# Double PHD fingers 3 (Dpf3), Rattus norvegicus [A0A8I6AL27]

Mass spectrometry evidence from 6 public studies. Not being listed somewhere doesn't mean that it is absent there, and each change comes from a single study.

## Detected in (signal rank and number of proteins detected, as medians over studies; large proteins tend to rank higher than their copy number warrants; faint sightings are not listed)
- atrial cardiomyocytes [rank 2000 of 4400 (1 study)]
- heart primordium [rank 3100 of 7200 (1 study)]
- cerebellum molecular layer [rank 2600 of 5100 (1 study)]
- primitive heart tube [rank 3100 of 7100 (1 study)]

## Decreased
- hippocampus of 8.5-month-old male rats | NHE6 knockout vs wild type | 1.3x (n=7)
- neonatal rat ventricular myocytes in culture | Tbx18 transduction vs GFP transduction | 1.4x (n=5)

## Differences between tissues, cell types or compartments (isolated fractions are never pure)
- Rattus norvegicus INS-1E cells | nucleus vs total lysate | 4x higher (n=3)